## Rattus norvegicus Slc24a3 (Sodium/potassium/calcium exchanger 3)

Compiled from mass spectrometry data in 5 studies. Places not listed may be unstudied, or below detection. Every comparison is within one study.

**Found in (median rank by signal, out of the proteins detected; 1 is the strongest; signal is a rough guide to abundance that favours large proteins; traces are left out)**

* hippocampus — no. 4900 of 8000 (3 studies, 3300 to 5200)

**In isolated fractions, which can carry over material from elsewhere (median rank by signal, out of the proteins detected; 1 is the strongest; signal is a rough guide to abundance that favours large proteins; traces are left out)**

* cortical neurons, cell surface — no. 35 of 830 (1 study)

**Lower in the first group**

* 7-day myotubes vs undifferentiated myoblasts, in membrane-enriched fraction of rat L6 myoblast cell line differentiated into myotubes: 1.5-fold (n=3)